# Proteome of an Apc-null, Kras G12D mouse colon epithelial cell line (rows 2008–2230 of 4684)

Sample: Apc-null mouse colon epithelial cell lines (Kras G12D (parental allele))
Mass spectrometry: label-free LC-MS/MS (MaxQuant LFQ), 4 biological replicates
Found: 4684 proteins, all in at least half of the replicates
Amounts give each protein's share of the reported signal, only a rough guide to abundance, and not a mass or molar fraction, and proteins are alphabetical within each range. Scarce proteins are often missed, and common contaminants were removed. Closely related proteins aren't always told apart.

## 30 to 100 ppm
{"gene name": "Aak1", "accession": "Q3UHJ0", "protein": "AP2-associated protein kinase 1"}
{"gene name": "Abcb1b/Abcb1a", "accession": "P06795", "protein": "ATP-dependent translocase ABCB1"}
{"gene name": "Abcd3", "accession": "P55096", "protein": "ATP-binding cassette sub-family D member 3"}
{"gene name": "Acot13", "accession": "Q9CQR4", "protein": "Acyl-coenzyme A thioesterase 13"}
{"gene name": "Agrn", "accession": "A2ASQ1", "protein": "Agrin"}
{"gene name": "Aldh16a1", "accession": "Q571I9", "protein": "Aldehyde dehydrogenase family 16 member A1"}
{"gene name": "Aldh3a2", "accession": "P47740", "protein": "Aldehyde dehydrogenase family 3 member A2"}
{"gene name": "Ano1", "accession": "Q8BHY3", "protein": "Anoctamin-1"}
{"gene name": "Ap3m1", "accession": "Q9JKC8", "protein": "AP-3 complex subunit mu-1"}
{"gene name": "App", "accession": "P12023", "protein": "Amyloid-beta precursor protein"}
{"gene name": "Arhgap17", "accession": "Q3UIA2", "protein": "Rho GTPase-activating protein 17"}
{"gene name": "Arpin", "accession": "Q9D0A3", "protein": "Arpin"}
{"gene name": "Atg7", "accession": "Q9D906", "protein": "Ubiquitin-like modifier-activating enzyme ATG7"}
{"gene name": "Atl2", "accession": "Q6PA06", "protein": "Atlastin-2"}
{"gene name": "Atp6v1d", "accession": "P57746", "protein": "V-type proton ATPase subunit D"}
{"gene name": "Atp6v1e1", "accession": "P50518", "protein": "V-type proton ATPase subunit E 1"}
{"gene name": "Atrx", "accession": "Q61687", "protein": "Transcriptional regulator ATRX"}
{"gene name": "Aurkb", "accession": "O70126", "protein": "Aurora kinase B"}
{"gene name": "Babam2", "accession": "Q8K3W0", "protein": "BRISC and BRCA1-A complex member 2"}
{"gene name": "Bcap31", "accession": "Q61335", "protein": "B-cell receptor-associated protein 31"}
{"gene name": "Bod1l", "accession": "E9Q6J5", "protein": "Biorientation of chromosomes in cell division protein 1-like 1"}
{"gene name": "Bola2", "accession": "Q8BGS2", "protein": "BolA-like protein 2"}
{"gene name": "Brk1", "accession": "Q91VR8", "protein": "Protein BRICK1"}
{"gene name": "Bud31", "accession": "Q6PGH1", "protein": "Protein BUD31 homolog"}
{"gene name": "Ccdc22", "accession": "Q9JIG7", "protein": "Coiled-coil domain-containing protein 22"}
{"gene name": "Ccdc43", "accession": "Q9CR29", "protein": "Coiled-coil domain-containing protein 43"}
{"gene name": "Ccna2", "accession": "P51943", "protein": "Cyclin-A2"}
{"gene name": "Cd63", "accession": "P41731", "protein": "CD63 antigen"}
{"gene name": "Cd9", "accession": "P40240", "protein": "CD9 antigen"}
{"gene name": "Cdc123", "accession": "Q8CII2", "protein": "Translation initiation factor eIF2 assembly protein"}
{"gene name": "Cdc27", "accession": "A2A6Q5", "protein": "Cell division cycle protein 27 homolog"}
{"gene name": "Cdk4", "accession": "P30285", "protein": "Cyclin-dependent kinase 4"}
{"gene name": "Cdk6", "accession": "Q64261", "protein": "Cyclin-dependent kinase 6"}
{"gene name": "Cenpv", "accession": "Q9CXS4", "protein": "Centromere protein V"}
{"gene name": "Cfap20", "accession": "Q8BTU1", "protein": "Cilia- and flagella-associated protein 20"}
{"gene name": "Chm", "accession": "Q9QXG2", "protein": "Rab proteins geranylgeranyltransferase component A 1"}
{"gene name": "Chp1", "accession": "P61022", "protein": "Calcineurin B homologous protein 1"}
{"gene name": "Ckb", "accession": "Q04447", "protein": "Creatine kinase B-type"}
{"gene name": "Cks1b", "accession": "P61025", "protein": "Cyclin-dependent kinases regulatory subunit 1"}
{"gene name": "Cldn4", "accession": "O35054", "protein": "Claudin-4"}
{"gene name": "Clpx", "accession": "Q9JHS4", "protein": "ATP-dependent clpX-like chaperone, mitochondrial"}
{"gene name": "Clta", "accession": "O08585", "protein": "Clathrin light chain A"}
{"gene name": "Clu", "accession": "Q06890", "protein": "Clusterin"}
{"gene name": "Cmtr1", "accession": "Q9DBC3", "protein": "Cap-specific mRNA (nucleoside-2'-O-)-methyltransferase 1"}
{"gene name": "Commd9", "accession": "Q8K2Q0", "protein": "COMM domain-containing protein 9"}
{"gene name": "Cpsf1", "accession": "Q9EPU4", "protein": "Cleavage and polyadenylation specificity factor subunit 1"}
{"gene name": "Cpsf2", "accession": "O35218", "protein": "Cleavage and polyadenylation specificity factor subunit 2"}
{"gene name": "Cstf1", "accession": "Q99LC2", "protein": "Cleavage stimulation factor subunit 1"}
{"gene name": "Ctsc", "accession": "P97821", "protein": "Dipeptidyl peptidase 1"}
{"gene name": "Ctsh", "accession": "P49935", "protein": "Pro-cathepsin H"}
{"gene name": "Cttnbp2nl", "accession": "Q99LJ0", "protein": "CTTNBP2 N-terminal-like protein"}
{"gene name": "Cwf19l1", "accession": "Q8CI33", "protein": "CWF19-like protein 1"}
{"gene name": "Dad1", "accession": "P61804", "protein": "Dolichyl-diphosphooligosaccharide--protein glycosyltransferase subunit DAD1"}
{"gene name": "Dap3", "accession": "Q9ER88", "protein": "Small ribosomal subunit protein mS29"}
{"gene name": "Dck", "accession": "P43346", "protein": "Deoxycytidine kinase"}
{"gene name": "Dctn3", "accession": "Q9Z0Y1", "protein": "Dynactin subunit 3"}
{"gene name": "Dhcr24", "accession": "Q8VCH6", "protein": "Delta(24)-sterol reductase"}
{"gene name": "Dock7", "accession": "Q8R1A4", "protein": "Dedicator of cytokinesis protein 7"}
{"gene name": "Dpf2", "accession": "Q61103", "protein": "Zinc finger protein ubi-d4"}
{"gene name": "Dr1", "accession": "Q91WV0", "protein": "Protein Dr1"}
{"gene name": "Eif2b1", "accession": "Q99LC8", "protein": "Translation initiation factor eIF2B subunit alpha"}
{"gene name": "Eif2b2", "accession": "Q99LD9", "protein": "Translation initiation factor eIF2B subunit beta"}
{"gene name": "Eif4ebp1", "accession": "Q60876", "protein": "Eukaryotic translation initiation factor 4E-binding protein 1"}
{"gene name": "Elp4", "accession": "Q9ER73", "protein": "Elongator complex protein 4"}
{"gene name": "Emc2", "accession": "Q9CRD2", "protein": "ER membrane protein complex subunit 2"}
{"gene name": "Exoc4", "accession": "O35382", "protein": "Exocyst complex component 4"}
{"gene name": "Exoc8", "accession": "Q6PGF7", "protein": "Exocyst complex component 8"}
{"gene name": "Exosc3", "accession": "Q7TQK4", "protein": "Exosome complex component RRP40"}
{"gene name": "Exosc6", "accession": "Q8BTW3", "protein": "Exosome complex component MTR3"}
{"gene name": "Exosc8", "accession": "Q9D753", "protein": "Exosome complex component RRP43"}
{"gene name": "F11r", "accession": "O88792", "protein": "Junctional adhesion molecule A"}
{"gene name": "Fam177a1", "accession": "Q8BR63", "protein": "Protein FAM177A1"}
{"gene name": "Flot2", "accession": "Q60634", "protein": "Flotillin-2"}
{"gene name": "Fnbp1l", "accession": "Q8K012", "protein": "Formin-binding protein 1-like"}
{"gene name": "Fto", "accession": "Q8BGW1", "protein": "Alpha-ketoglutarate-dependent dioxygenase FTO"}
{"gene name": "Gk", "accession": "Q64516", "protein": "Glycerol kinase"}
{"gene name": "Gna11", "accession": "P21278", "protein": "Guanine nucleotide-binding protein subunit alpha-11"}
{"gene name": "Gnaq", "accession": "P21279", "protein": "Guanine nucleotide-binding protein G(q) subunit alpha"}
{"gene name": "Golph3", "accession": "Q9CRA5", "protein": "Golgi phosphoprotein 3"}
{"gene name": "Gpam", "accession": "Q61586", "protein": "Glycerol-3-phosphate acyltransferase 1, mitochondrial"}
{"gene name": "Grcc10", "accession": "O35127", "protein": "Protein C10"}
{"gene name": "Gtf2b", "accession": "P62915", "protein": "Transcription initiation factor IIB"}
{"gene name": "Gtf2e2", "accession": "Q9D902", "protein": "General transcription factor IIE subunit 2"}
{"gene name": "Gtf3c4", "accession": "Q8BMQ2", "protein": "General transcription factor 3C polypeptide 4"}
{"gene name": "Hdac6", "accession": "Q9Z2V5", "protein": "Protein deacetylase HDAC6"}
{"gene name": "Hddc2", "accession": "Q3SXD3", "protein": "5'-deoxynucleotidase HDDC2"}
{"gene name": "Hdhd2", "accession": "Q3UGR5", "protein": "Haloacid dehalogenase-like hydrolase domain-containing protein 2"}
{"gene name": "Heatr6", "accession": "Q6P1G0", "protein": "HEAT repeat-containing protein 6"}
{"gene name": "Hip1r", "accession": "Q9JKY5", "protein": "Huntingtin-interacting protein 1-related protein"}
{"gene name": "Hmmr", "accession": "Q00547", "protein": "Hyaluronan mediated motility receptor"}
{"gene name": "Hs1bp3", "accession": "Q3TC93", "protein": "HCLS1-binding protein 3"}
{"gene name": "Hsbp1", "accession": "Q9CQZ1", "protein": "Heat shock factor-binding protein 1"}
{"gene name": "Iars2", "accession": "Q8BIJ6", "protein": "Isoleucine--tRNA ligase, mitochondrial"}
{"gene name": "Inppl1", "accession": "Q6P549", "protein": "Phosphatidylinositol 3,4,5-trisphosphate 5-phosphatase 2"}
{"gene name": "Ints7", "accession": "Q7TQK1", "protein": "Integrator complex subunit 7"}
{"gene name": "Ipo4", "accession": "Q8VI75", "protein": "Importin-4"}
{"gene name": "Irs1", "accession": "P35569", "protein": "Insulin receptor substrate 1"}
{"gene name": "Jund", "accession": "P15066", "protein": "Transcription factor JunD"}
{"gene name": "Kdm1a", "accession": "Q6ZQ88", "protein": "Lysine-specific histone demethylase 1A"}
{"gene name": "Kpna1", "accession": "Q60960", "protein": "Importin subunit alpha-5"}
{"gene name": "Lamb3", "accession": "Q61087", "protein": "Laminin subunit beta-3"}
{"gene name": "Las1l", "accession": "A2BE28", "protein": "Ribosomal biogenesis protein LAS1L"}
{"gene name": "Llgl1", "accession": "Q80Y17", "protein": "Lethal(2) giant larvae protein homolog 1"}
{"gene name": "Lnpep", "accession": "Q8C129", "protein": "Leucyl-cystinyl aminopeptidase"}
{"gene name": "LRWD1", "accession": "Q8BUI3", "protein": "Leucine-rich repeat and WD repeat-containing protein 1"}
{"gene name": "Lsm14a", "accession": "Q8K2F8", "protein": "Protein LSM14 homolog A"}
{"gene name": "Lzic", "accession": "Q8K3C3", "protein": "Protein LZIC"}
{"gene name": "Map3k20", "accession": "Q9ESL4", "protein": "Mitogen-activated protein kinase kinase kinase 20"}
{"gene name": "Mbd2", "accession": "Q9Z2E1", "protein": "Methyl-CpG-binding domain protein 2"}
{"gene name": "Mbd3", "accession": "Q9Z2D8", "protein": "Methyl-CpG-binding domain protein 3"}
{"gene name": "Mfap1b/Mfap1a", "accession": "C0HKD9", "protein": "Microfibrillar-associated protein 1B"}
{"gene name": "Mff", "accession": "Q6PCP5", "protein": "Mitochondrial fission factor"}
{"gene name": "Mms19", "accession": "Q9D071", "protein": "MMS19 nucleotide excision repair protein homolog"}
{"gene name": "Mospd2", "accession": "Q9CWP6", "protein": "Motile sperm domain-containing protein 2"}
{"gene name": "Mrpl10", "accession": "Q3TBW2", "protein": "Large ribosomal subunit protein uL10m"}
{"gene name": "Mrps35", "accession": "Q8BJZ4", "protein": "Small ribosomal subunit protein mS35"}
{"gene name": "Mta1", "accession": "Q8K4B0", "protein": "Metastasis-associated protein MTA1"}
{"gene name": "Mtarc2", "accession": "Q922Q1", "protein": "Mitochondrial amidoxime reducing component 2"}
{"gene name": "Mtatp8", "accession": "P03930", "protein": "ATP synthase F(0) complex subunit 8"}
{"gene name": "Mtmr3", "accession": "Q8K296", "protein": "Phosphatidylinositol-3,5-bisphosphate 3-phosphatase MTMR3"}
{"gene name": "Mtx1", "accession": "P47802", "protein": "Metaxin-1"}
{"gene name": "Mtx2", "accession": "O88441", "protein": "Metaxin-2"}
{"gene name": "Mycbp", "accession": "Q9EQS3", "protein": "c-Myc-binding protein"}
{"gene name": "Mydgf", "accession": "Q9CPT4", "protein": "Myeloid-derived growth factor"}
{"gene name": "Ncor1", "accession": "Q60974", "protein": "Nuclear receptor corepressor 1"}
{"gene name": "Ndufb4", "accession": "Q9CQC7", "protein": "NADH dehydrogenase [ubiquinone] 1 beta subcomplex subunit 4"}
{"gene name": "Necap2", "accession": "Q9D1J1", "protein": "Adaptin ear-binding coat-associated protein 2"}
{"gene name": "Nectin2", "accession": "P32507", "protein": "Nectin-2"}
{"gene name": "Nfkb1", "accession": "P25799", "protein": "Nuclear factor NF-kappa-B p105 subunit"}
{"gene name": "Nifk", "accession": "Q91VE6", "protein": "MKI67 FHA domain-interacting nucleolar phosphoprotein"}
{"gene name": "Nisch", "accession": "Q80TM9", "protein": "Nischarin"}
{"gene name": "Nol7", "accession": "Q9D7Z3", "protein": "U3 small nucleolar RNA-associated protein NOL7"}
{"gene name": "Nsd1", "accession": "O88491", "protein": "Histone-lysine N-methyltransferase, H3 lysine-36 specific"}
{"gene name": "Nubp2", "accession": "Q9R061", "protein": "Cytosolic Fe-S cluster assembly factor NUBP2"}
{"gene name": "Optn", "accession": "Q8K3K8", "protein": "Optineurin"}
{"gene name": "Oxr1", "accession": "Q4KMM3", "protein": "Oxidation resistance protein 1"}
{"gene name": "P4ha1", "accession": "Q60715", "protein": "Prolyl 4-hydroxylase subunit alpha-1"}
{"gene name": "Paf1", "accession": "Q8K2T8", "protein": "RNA polymerase II-associated factor 1 homolog"}
{"gene name": "Pak1", "accession": "O88643", "protein": "Serine/threonine-protein kinase PAK 1"}
{"gene name": "Pdcd10", "accession": "Q8VE70", "protein": "Programmed cell death protein 10"}
{"gene name": "Pef1", "accession": "Q8BFY6", "protein": "Peflin"}
{"gene name": "Pgm3", "accession": "Q9CYR6", "protein": "Phosphoacetylglucosamine mutase"}
{"gene name": "Pgrmc2", "accession": "Q80UU9", "protein": "Membrane-associated progesterone receptor component 2"}
{"gene name": "Phactr4", "accession": "Q501J7", "protein": "Phosphatase and actin regulator 4"}
{"gene name": "Pih1d1", "accession": "Q9CQJ2", "protein": "PIH1 domain-containing protein 1"}
{"gene name": "Pin4", "accession": "Q9CWW6", "protein": "Peptidyl-prolyl cis-trans isomerase NIMA-interacting 4"}
{"gene name": "Plau", "accession": "P06869", "protein": "Urokinase-type plasminogen activator"}
{"gene name": "Plcg2", "accession": "Q8CIH5", "protein": "1-phosphatidylinositol 4,5-bisphosphate phosphodiesterase gamma-2"}
{"gene name": "Plekhg3", "accession": "Q4VAC9", "protein": "Pleckstrin homology domain-containing family G member 3"}
{"gene name": "Pnkp", "accession": "Q9JLV6", "protein": "Bifunctional polynucleotide phosphatase/kinase"}
{"gene name": "Pno1", "accession": "Q9CPS7", "protein": "RNA-binding protein PNO1"}
{"gene name": "Pold1", "accession": "P52431", "protein": "DNA polymerase delta catalytic subunit"}
{"gene name": "Polr1a", "accession": "O35134", "protein": "DNA-directed RNA polymerase I subunit RPA1"}
{"gene name": "Ppan", "accession": "Q91YU8", "protein": "Suppressor of SWI4 1 homolog"}
{"gene name": "Ppfibp1", "accession": "Q8C8U0", "protein": "Liprin-beta-1"}
{"gene name": "Ppp2r5e", "accession": "Q61151", "protein": "Serine/threonine-protein phosphatase 2A 56 kDa regulatory subunit epsilon isoform"}
{"gene name": "Ppp4r2", "accession": "Q0VGB7", "protein": "Serine/threonine-protein phosphatase 4 regulatory subunit 2"}
{"gene name": "Prkaca", "accession": "P05132", "protein": "cAMP-dependent protein kinase catalytic subunit alpha"}
{"gene name": "Ptpn2", "accession": "Q06180", "protein": "Tyrosine-protein phosphatase non-receptor type 2"}
{"gene name": "Q6PIU9", "accession": "Q6PIU9", "protein": "Uncharacterized protein FLJ45252 homolog"}
{"gene name": "Qrich1", "accession": "Q3UA37", "protein": "Transcriptional regulator QRICH1"}
{"gene name": "Rab11fip1", "accession": "Q9D620", "protein": "Rab11 family-interacting protein 1"}
{"gene name": "Rap1b", "accession": "Q99JI6", "protein": "Ras-related protein Rap-1b"}
{"gene name": "Rbm12", "accession": "Q8R4X3", "protein": "RNA-binding protein 12"}
{"gene name": "Rbm34", "accession": "Q8C5L7", "protein": "RNA-binding protein 34"}
{"gene name": "Rcl1", "accession": "Q9JJT0", "protein": "RNA 3'-terminal phosphate cyclase-like protein"}
{"gene name": "Rdh11", "accession": "Q9QYF1", "protein": "Retinol dehydrogenase 11"}
{"gene name": "Romo1", "accession": "P60603", "protein": "Reactive oxygen species modulator 1"}
{"gene name": "Rragc/Rragd", "accession": "Q99K70", "protein": "Ras-related GTP-binding protein C"}
{"gene name": "Rrp1b", "accession": "Q91YK2", "protein": "Ribosomal RNA processing protein 1 homolog B"}
{"gene name": "RtcA", "accession": "Q9D7H3", "protein": "RNA 3'-terminal phosphate cyclase"}
{"gene name": "Sap18", "accession": "O55128", "protein": "Histone deacetylase complex subunit SAP18"}
{"gene name": "Sar1a", "accession": "P36536", "protein": "Small COPII coat GTPase SAR1A"}
{"gene name": "Sar1b", "accession": "Q9CQC9", "protein": "Small COPII coat GTPase SAR1B"}
{"gene name": "Sf3b5", "accession": "Q923D4", "protein": "Splicing factor 3B subunit 5"}
{"gene name": "Sfxn3", "accession": "Q91V61", "protein": "Sideroflexin-3"}
{"gene name": "Shmt1", "accession": "P50431", "protein": "Serine hydroxymethyltransferase, cytosolic"}
{"gene name": "Smc5", "accession": "Q8CG46", "protein": "Structural maintenance of chromosomes protein 5"}
{"gene name": "Sms", "accession": "P97355", "protein": "Spermine synthase"}
{"gene name": "Snap23", "accession": "O09044", "protein": "Synaptosomal-associated protein 23"}
{"gene name": "Snap47", "accession": "Q8R570", "protein": "Synaptosomal-associated protein 47"}
{"gene name": "Snrpc", "accession": "Q62241", "protein": "U1 small nuclear ribonucleoprotein C"}
{"gene name": "Soat1", "accession": "Q61263", "protein": "Sterol O-acyltransferase 1"}
{"gene name": "Srp19", "accession": "Q9D7A6", "protein": "Signal recognition particle 19 kDa protein"}
{"gene name": "Ssu72", "accession": "Q9CY97", "protein": "RNA polymerase II subunit A C-terminal domain phosphatase SSU72"}
{"gene name": "Stau1", "accession": "Q9Z108", "protein": "Double-stranded RNA-binding protein Staufen homolog 1"}
{"gene name": "Stx5", "accession": "Q8K1E0", "protein": "Syntaxin-5"}
{"gene name": "Sumo1", "accession": "P63166", "protein": "Small ubiquitin-related modifier 1"}
{"gene name": "Sun1", "accession": "Q9D666", "protein": "SUN domain-containing protein 1"}
{"gene name": "Sun2", "accession": "Q8BJS4", "protein": "SUN domain-containing protein 2"}
{"gene name": "Synrg", "accession": "Q5SV85", "protein": "Synergin gamma"}
{"gene name": "Szrd1", "accession": "Q6NXN1", "protein": "SUZ RNA-binding domain-containing"}
{"gene name": "Tbl2", "accession": "Q9R099", "protein": "Transducin beta-like protein 2"}
{"gene name": "Tgm2", "accession": "P21981", "protein": "Protein-glutamine gamma-glutamyltransferase 2"}
{"gene name": "Tial1", "accession": "P70318", "protein": "Nucleolysin TIAR"}
{"gene name": "Tigar", "accession": "Q8BZA9", "protein": "Fructose-2,6-bisphosphatase TIGAR"}
{"gene name": "Timm17a", "accession": "Q9Z0V8", "protein": "Mitochondrial import inner membrane translocase subunit Tim17-A"}
{"gene name": "Timm9", "accession": "Q9WV98", "protein": "Mitochondrial import inner membrane translocase subunit Tim9"}
{"gene name": "Tiprl", "accession": "Q8BH58", "protein": "TIP41-like protein"}
{"gene name": "Tmco1", "accession": "Q921L3", "protein": "Calcium load-activated calcium channel"}
{"gene name": "Tmed5", "accession": "Q9CXE7", "protein": "Transmembrane emp24 domain-containing protein 5"}
{"gene name": "Tom1", "accession": "O88746", "protein": "Target of Myb1 membrane trafficking protein"}
{"gene name": "Trmt2a", "accession": "Q8BNV1", "protein": "tRNA (uracil-5-)-methyltransferase homolog A"}
{"gene name": "Uap1", "accession": "Q91YN5", "protein": "UDP-N-acetylhexosamine pyrophosphorylase"}
{"gene name": "Uck1", "accession": "P52623", "protein": "Uridine-cytidine kinase 1"}
{"gene name": "Uhrf1", "accession": "Q8VDF2", "protein": "E3 ubiquitin-protein ligase UHRF1"}
{"gene name": "Unc119b", "accession": "Q8C4B4", "protein": "Protein unc-119 homolog B"}
{"gene name": "Unc45a", "accession": "Q99KD5", "protein": "Protein unc-45 homolog A"}
{"gene name": "Uprt", "accession": "B1AVZ0", "protein": "Uracil phosphoribosyltransferase homolog"}
{"gene name": "Usp24", "accession": "B1AY13", "protein": "Ubiquitin carboxyl-terminal hydrolase 24"}
{"gene name": "Utp4", "accession": "Q8R2N2", "protein": "U3 small nucleolar RNA-associated protein 4 homolog"}
{"gene name": "Vps25", "accession": "Q9CQ80", "protein": "Vacuolar protein-sorting-associated protein 25"}
{"gene name": "Vps26b", "accession": "Q8C0E2", "protein": "Vacuolar protein sorting-associated protein 26B"}
{"gene name": "Vps33a", "accession": "Q9D2N9", "protein": "Vacuolar protein sorting-associated protein 33A"}
{"gene name": "Wasl", "accession": "Q91YD9", "protein": "Actin nucleation-promoting factor WASL"}
{"gene name": "Wbp11", "accession": "Q923D5", "protein": "WW domain-binding protein 11"}
{"gene name": "Wdr44", "accession": "Q6NVE8", "protein": "WD repeat-containing protein 44"}
{"gene name": "Wdr5", "accession": "P61965", "protein": "WD repeat-containing protein 5"}
{"gene name": "Wdr74", "accession": "Q8VCG3", "protein": "WD repeat-containing protein 74"}
{"gene name": "Wfdc2", "accession": "Q9DAU7", "protein": "WAP four-disulfide core domain protein 2"}
{"gene name": "Wnk1", "accession": "P83741", "protein": "Serine/threonine-protein kinase WNK1"}
{"gene name": "Yars2", "accession": "Q8BYL4", "protein": "Tyrosine--tRNA ligase, mitochondrial"}
{"gene name": "Ythdf1", "accession": "P59326", "protein": "YTH domain-containing family protein 1"}